# Proteome of DCX-reporter-negative cells sorted from human cerebral organoids, time point 1 (rows 1–239 of 1916)

Human cerebral organoids were engineered with a yellow fluorescent reporter that marks cells expressing doublecortin (DCX), a microtubule-associated protein of newborn, migrating neurons. Cells lacking the reporter signal were isolated by fluorescence-activated cell sorting at the earliest of three sampling times and their proteins measured by label-free mass spectrometry. This fraction should be enriched for neural precursors and any non-neuronal cells in the organoid.

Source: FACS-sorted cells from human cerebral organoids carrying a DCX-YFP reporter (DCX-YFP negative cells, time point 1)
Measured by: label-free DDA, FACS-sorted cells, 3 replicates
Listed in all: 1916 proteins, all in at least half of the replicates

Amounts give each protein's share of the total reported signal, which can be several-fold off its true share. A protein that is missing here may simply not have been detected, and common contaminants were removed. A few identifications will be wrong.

| Symbol | Description | Amount (%) |
| --- | --- | --- |
| H2AC18/H2AC20 | Histone H2A type 2-A | 6.4 |
| H4C1 | Histone H4 | 5.1 |
| H2BC14/H2BC15/H2BC9/… | Histone H2B type 1-M | 4.4 |
| ACTG1 | Actin, cytoplasmic 2 | 4.2 |
| TUBA1A/TUBA3D/TUBA3C | Tubulin alpha-1A chain | 3.7 |
| TUBB4B | Tubulin beta-4B chain | 2.4 |
| VIM | Vimentin | 2.3 |
| ENO1 | Alpha-enolase | 1.9 |
| H3C1/H3C15/H3-4 | Histone H3.1 | 1.4 |
| HNRNPA1/HNRNPA1L2/HNRNPA1L3 | Heterogeneous nuclear ribonucleoprotein A1 | 1.4 |
| HSP90AA1 | Heat shock protein HSP 90-alpha | 1.2 |
| HNRNPA2B1 | Heterogeneous nuclear ribonucleoproteins A2/B1 | 1.2 |
| EEF1A1/EEF1A1P5 | Elongation factor 1-alpha 1 | 1.1 |
| PKM | Pyruvate kinase PKM | 1 |
| HSPA8 | Heat shock cognate 71 kDa protein | 0.99 |
| PPIA | Peptidyl-prolyl cis-trans isomerase A | 0.86 |
| GAPDH | Glyceraldehyde-3-phosphate dehydrogenase | 0.8 |
| TPI1 | Triosephosphate isomerase | 0.74 |
| HNRNPU | Heterogeneous nuclear ribonucleoprotein U | 0.69 |
| HNRNPK | Heterogeneous nuclear ribonucleoprotein K | 0.65 |
| CKB | Creatine kinase B-type | 0.64 |
| H1-3 | Histone H1.3 | 0.64 |
| CFL1 | Cofilin-1 | 0.62 |
| HSP90AB1 | Heat shock protein HSP 90-beta | 0.6 |
| NCL | Nucleolin | 0.6 |
| TUBB | Tubulin beta chain | 0.59 |
| HNRNPC | Heterogeneous nuclear ribonucleoproteins C1/C2 | 0.57 |
| TUBB2B | Tubulin beta-2B chain | 0.57 |
| HNRNPA3 | Heterogeneous nuclear ribonucleoprotein A3 | 0.55 |
| HMGB1/HMGB1P1 | High mobility group protein B1 | 0.52 |
| YWHAE | 14-3-3 protein epsilon | 0.46 |
| HSPA5 | Endoplasmic reticulum chaperone BiP | 0.4 |
| PGK1 | Phosphoglycerate kinase 1 | 0.4 |
| LMNB1 | Lamin-B1 | 0.39 |
| PDIA3 | Protein disulfide-isomerase A3 | 0.39 |
| H2BC21/H2BC3/H2BC17/… | Histone H2B type 2-E | 0.39 |
| HSP90B1 | Endoplasmin | 0.38 |
| MAP1B | Microtubule-associated protein 1B | 0.36 |
| RPS27A/UBC | Ubiquitin-ribosomal protein eS31 fusion protein | 0.36 |
| HNRNPH1 | Heterogeneous nuclear ribonucleoprotein H | 0.36 |
| DPYSL2 | Dihydropyrimidinase-related protein 2 | 0.34 |
| HNRNPM | Heterogeneous nuclear ribonucleoprotein M | 0.33 |
| HNRNPD | Heterogeneous nuclear ribonucleoprotein D0 | 0.33 |
| NPM1 | Nucleophosmin | 0.33 |
| NES | Nestin | 0.32 |
| HNRNPR | Heterogeneous nuclear ribonucleoprotein R | 0.31 |
| ATP5F1A | ATP synthase F(1) complex subunit alpha, mitochondrial | 0.31 |
| HSPD1 | 60 kDa heat shock protein, mitochondrial | 0.3 |
| EEF2 | Elongation factor 2 | 0.3 |
| CRABP1 | Cellular retinoic acid-binding protein 1 | 0.3 |
| SMC4 | Structural maintenance of chromosomes protein 4 | 0.3 |
| ATP5F1B | ATP synthase F(1) complex subunit beta, mitochondrial | 0.3 |
| SERPINH1 | Serpin H1 | 0.29 |
| H1-5 | Histone H1.5 | 0.28 |
| ALDOA | Fructose-bisphosphate aldolase A | 0.28 |
| FASN | Fatty acid synthase | 0.27 |
| RAN | GTP-binding nuclear protein Ran | 0.27 |
| MATR3 | Matrin-3 | 0.26 |
| LDHA | L-lactate dehydrogenase A chain | 0.26 |
| LDHB | L-lactate dehydrogenase B chain | 0.26 |
| STMN1 | Stathmin | 0.25 |
| XRCC6 | X-ray repair cross-complementing protein 6 | 0.25 |
| FLNA | Filamin-A | 0.25 |
| GSTP1 | Glutathione S-transferase P | 0.24 |
| MYH10 | Myosin-10 | 0.24 |
| XRCC5 | X-ray repair cross-complementing protein 5 | 0.24 |
| SRSF3 | Serine/arginine-rich splicing factor 3 | 0.23 |
| TKT | Transketolase | 0.23 |
| DDX39B | Spliceosome RNA helicase DDX39B | 0.23 |
| PRDX2 | Peroxiredoxin-2 | 0.23 |
| H2AZ2/H2AZ1 | Histone H2A.V | 0.23 |
| UBA1 | Ubiquitin-like modifier-activating enzyme 1 | 0.23 |
| HLA-C | HLA class I histocompatibility antigen, C alpha chain | 0.22 |
| CLTC | Clathrin heavy chain 1 | 0.22 |
| PFN1 | Profilin-1 | 0.21 |
| PRDX1 | Peroxiredoxin-1 | 0.21 |
| FSCN1 | Fascin | 0.21 |
| SFPQ | Splicing factor, proline- and glutamine-rich | 0.21 |
| CALR | Calreticulin | 0.21 |
| YWHAZ | 14-3-3 protein zeta/delta | 0.21 |
| GANAB | Neutral alpha-glucosidase AB | 0.21 |
| TRIM28 | Transcription intermediary factor 1-beta | 0.2 |
| DDX17 | Probable ATP-dependent RNA helicase DDX17 | 0.2 |
| DYNC1H1 | Cytoplasmic dynein 1 heavy chain 1 | 0.2 |
| P4HB | Protein disulfide-isomerase | 0.2 |
| PARP1 | Poly [ADP-ribose] polymerase 1 | 0.19 |
| VCP | Transitional endoplasmic reticulum ATPase | 0.19 |
| TMSB4X | Thymosin beta-4 | 0.19 |
| HNRNPA0 | Heterogeneous nuclear ribonucleoprotein A0 | 0.19 |
| PEBP1 | Phosphatidylethanolamine-binding protein 1 | 0.19 |
| DHX9 | ATP-dependent RNA helicase A | 0.18 |
| HSPA1B/HSPA1A | Heat shock 70 kDa protein 1B | 0.18 |
| PDIA6 | Protein disulfide-isomerase A6 | 0.18 |
| MDH2 | Malate dehydrogenase, mitochondrial | 0.18 |
| TUBA1B/TUBA4A | Tubulin alpha-1B chain | 0.18 |
| HMGB2 | High mobility group protein B2 | 0.18 |
| PRKDC | DNA-dependent protein kinase catalytic subunit | 0.17 |
| IGF2BP1 | Insulin-like growth factor 2 mRNA-binding protein 1 | 0.17 |
| NASP | Nuclear autoantigenic sperm protein | 0.17 |
| NONO | Non-POU domain-containing octamer-binding protein | 0.17 |
| ILF3 | Interleukin enhancer-binding factor 3 | 0.16 |
| ANXA2/ANXA2P2 | Annexin A2 | 0.16 |
| HSPE1 | 10 kDa heat shock protein, mitochondrial | 0.16 |
| EIF4A1 | Eukaryotic initiation factor 4A-I | 0.16 |
| RBMX/RBMXL1 | RNA-binding motif protein, X chromosome | 0.16 |
| RPN1 | Dolichyl-diphosphooligosaccharide--protein glycosyltransferase subunit 1 | 0.15 |
| MIF | Macrophage migration inhibitory factor | 0.15 |
| HNRNPL | Heterogeneous nuclear ribonucleoprotein L | 0.15 |
| TPM4 | Tropomyosin alpha-4 chain | 0.14 |
| GPI | Glucose-6-phosphate isomerase | 0.14 |
| RPLP2 | Large ribosomal subunit protein P2 | 0.14 |
| TUBB3 | Tubulin beta-3 chain | 0.14 |
| CALM3/CALM2/CALM1 | Calmodulin-3 | 0.14 |
| PGAM1 | Phosphoglycerate mutase 1 | 0.14 |
| STIP1 | Stress-induced-phosphoprotein 1 | 0.14 |
| CSE1L | Exportin-2 | 0.14 |
| PTBP1 | Polypyrimidine tract-binding protein 1 | 0.14 |
| VDAC1 | Non-selective voltage-gated ion channel VDAC1 | 0.13 |
| PTMA | Prothymosin alpha | 0.13 |
| CCT2 | T-complex protein 1 subunit beta | 0.13 |
| PGD | 6-phosphogluconate dehydrogenase, decarboxylating | 0.13 |
| PDIA4 | Protein disulfide-isomerase A4 | 0.13 |
| IDH2 | Isocitrate dehydrogenase [NADP], mitochondrial | 0.13 |
| RPSA | Small ribosomal subunit protein uS2 | 0.13 |
| PAICS | Bifunctional phosphoribosylaminoimidazole carboxylase/phosphoribosylaminoimidazole succinocarboxamide synthetase | 0.13 |
| ANXA6 | Annexin A6 | 0.13 |
| NUMA1 |  | 0.12 |
| FUBP1 | Far upstream element-binding protein 1 | 0.12 |
| SET/SETSIP | Protein SET | 0.12 |
| PPIB | Peptidyl-prolyl cis-trans isomerase B | 0.12 |
| PRDX6 | Peroxiredoxin-6 | 0.12 |
| RPS7 | Small ribosomal subunit protein eS7 | 0.12 |
| ELAVL1 | ELAV-like protein 1 | 0.12 |
| SYNCRIP | Heterogeneous nuclear ribonucleoprotein Q | 0.11 |
| PABPC1/PABPC3 | Polyadenylate-binding protein 1 | 0.11 |
| PHGDH | D-3-phosphoglycerate dehydrogenase | 0.11 |
| PCBP1 | Poly(rC)-binding protein 1 | 0.11 |
| RACK1 | Small ribosomal subunit protein RACK1 | 0.11 |
| RPS8 | Small ribosomal subunit protein eS8 | 0.11 |
| SSB | Lupus La protein | 0.11 |
| SALL2 | Sal-like protein 2 | 0.11 |
| CCT8 | T-complex protein 1 subunit theta | 0.11 |
| SOD1 | Superoxide dismutase [Cu-Zn] | 0.11 |
| LMNB2 | Lamin-B2 | 0.11 |
| RBBP4 | Histone-binding protein RBBP4 | 0.11 |
| HSPA9 | Stress-70 protein, mitochondrial | 0.11 |
| NME2 | Nucleoside diphosphate kinase B | 0.11 |
| SF3B3 | Splicing factor 3B subunit 3 | 0.11 |
| SRP14 | Signal recognition particle 14 kDa protein | 0.11 |
| MACROH2A1 | Core histone macro-H2A.1 | 0.11 |
| H3-7 | Histone H3-7 | 0.1 |
| MCM7 | DNA replication licensing factor MCM7 | 0.1 |
| RPS3 | Small ribosomal subunit protein uS3 | 0.1 |
| ILF2 | Interleukin enhancer-binding factor 2 | 0.1 |
| TCP1 | T-complex protein 1 subunit alpha | 0.1 |
| RPLP0/RPLP0P6 | Large ribosomal subunit protein uL10 | 0.1 |
| SRSF7 | Serine/arginine-rich splicing factor 7 | 0.1 |
| GDI2 | Rab GDP dissociation inhibitor beta | 0.1 |
| RPS3A | Small ribosomal subunit protein eS1 | 0.1 |
| SSRP1 | FACT complex subunit SSRP1 | 0.1 |
| ACTC1/ACTA1 | Actin, alpha cardiac muscle 1 | 0.099 |
| CCT3 | T-complex protein 1 subunit gamma | 0.098 |
| H1-2 | Histone H1.2 | 0.098 |
| CKAP4 | Cytoskeleton-associated protein 4 | 0.097 |
| PGRMC1 | Membrane-associated progesterone receptor component 1 | 0.096 |
| TRA2B | Transformer-2 protein homolog beta | 0.095 |
| ARF1/ARF3 | ADP-ribosylation factor 1 | 0.095 |
| APEX1 | DNA repair nuclease/redox regulator APEX1 | 0.094 |
| HNRNPH3 | Heterogeneous nuclear ribonucleoprotein H3 | 0.094 |
| ANXA5 | Annexin A5 | 0.094 |
| MSN | Moesin | 0.094 |
| HSPA4 | Heat shock 70 kDa protein 4 | 0.093 |
| EEF1G | Elongation factor 1-gamma | 0.092 |
| ANP32A | Acidic leucine-rich nuclear phosphoprotein 32 family member A | 0.092 |
| DDX5 | Probable ATP-dependent RNA helicase DDX5 | 0.092 |
| GDI1 | Rab GDP dissociation inhibitor alpha | 0.091 |
| YWHAQ | 14-3-3 protein theta | 0.089 |
| SRSF1 | Serine/arginine-rich splicing factor 1 | 0.088 |
| KHSRP | Far upstream element-binding protein 2 | 0.088 |
| NAP1L1 | Nucleosome assembly protein 1-like 1 | 0.088 |
| PHB1 | Prohibitin 1 | 0.087 |
| TMSB10 | Thymosin beta-10 | 0.086 |
| UCHL1 | Ubiquitin carboxyl-terminal hydrolase isozyme L1 | 0.086 |
| PRPF19 | Pre-mRNA-processing factor 19 | 0.085 |
| PARK7 | Parkinson disease protein 7 | 0.084 |
| CCT6A | T-complex protein 1 subunit zeta | 0.084 |
| SNRNP200 | U5 small nuclear ribonucleoprotein 200 kDa helicase | 0.083 |
| SPTAN1 | Spectrin alpha chain, non-erythrocytic 1 | 0.083 |
| CLIC1 | Chloride intracellular channel protein 1 | 0.083 |
| SUPT16H | FACT complex subunit SPT16 | 0.082 |
| ACTN4 | Alpha-actinin-4 | 0.08 |
| SEPTIN2 | Septin-2 | 0.079 |
| HNRNPAB | Heterogeneous nuclear ribonucleoprotein A/B | 0.079 |
| DDAH2 | Putative hydrolase DDAH2 | 0.078 |
| CAND1 | Cullin-associated NEDD8-dissociated protein 1 | 0.077 |
| POTEE/POTEF/POTEI | POTE ankyrin domain family member E | 0.076 |
| CCT4 | T-complex protein 1 subunit delta | 0.076 |
| SNRPD3 | Small nuclear ribonucleoprotein Sm D3 | 0.075 |
| VDAC2 | Non-selective voltage-gated ion channel VDAC2 | 0.074 |
| CRABP2 | Cellular retinoic acid-binding protein 2 | 0.074 |
| KPNB1 | Importin subunit beta-1 | 0.073 |
| MCM3 | DNA replication licensing factor MCM3 | 0.073 |
| PSAP | Prosaposin | 0.073 |
| MCM2 | DNA replication licensing factor MCM2 | 0.072 |
| TMPO | Lamina-associated polypeptide 2, isoform alpha | 0.072 |
| ACAT2 | Acetyl-CoA acetyltransferase, cytosolic | 0.071 |
| RCN1 | Reticulocalbin-1 | 0.071 |
| RCC2 | Protein RCC2 | 0.071 |
| DKFZp686J1372 | Epididymis luminal protein 189 | 0.07 |
| RPS12 | Small ribosomal subunit protein eS12 | 0.07 |
| H1-10 | Histone H1.10 | 0.069 |
| PHB2 | Prohibitin-2 | 0.068 |
| U2AF2 | Splicing factor U2AF 65 kDa subunit | 0.068 |
| IDH1 | Isocitrate dehydrogenase [NADP] cytoplasmic | 0.067 |
| DDB1 | DNA damage-binding protein 1 | 0.067 |
| PTGES3 | Prostaglandin E synthase 3 | 0.067 |
| DPYSL5 | Dihydropyrimidinase-related protein 5 | 0.067 |
| PCBP2 | Poly(rC) binding protein 2 | 0.067 |
| ENO2 | Gamma-enolase | 0.066 |
| HNRNPF | Heterogeneous nuclear ribonucleoprotein F | 0.066 |
| RPLP1 | Large ribosomal subunit protein P1 | 0.066 |
| YWHAG | 14-3-3 protein gamma | 0.066 |
| CCT5 | T-complex protein 1 subunit epsilon | 0.066 |
| NAP1L4 | Nucleosome assembly protein 1-like 4 | 0.066 |
| MCM6 | DNA replication licensing factor MCM6 | 0.065 |
| HMGB3 | High mobility group protein B3 | 0.065 |
| HINT1 | Adenosine 5'-monophosphoramidase HINT1 | 0.065 |
| ABCD3 | ATP-binding cassette sub-family D member 3 | 0.065 |
| RCN2 | Reticulocalbin-2 | 0.065 |
| ALYREF | THO complex subunit 4 | 0.064 |
| RPL4 | Large ribosomal subunit protein uL4 | 0.064 |
| H2AX/H2AC1 | Histone H2AX | 0.064 |
| DBN1 | Drebrin | 0.064 |
| BANF1 | Barrier-to-autointegration factor | 0.063 |
| PPP1CB | Serine/threonine-protein phosphatase PP1-beta catalytic subunit | 0.063 |
| RPS18 | Small ribosomal subunit protein uS13 | 0.063 |
| SF3B1 | Splicing factor 3B subunit 1 | 0.062 |
| DHX15 | ATP-dependent RNA helicase DHX15 | 0.062 |
| RPS13 | Small ribosomal subunit protein uS15 | 0.062 |

Histones, actin, tubulins and vimentin dominate the most abundant proteins, as expected for small, proliferating cells. Nestin and vimentin, both intermediate filaments typical of neural progenitors, are among the well-detected proteins, which fits a precursor-rich population.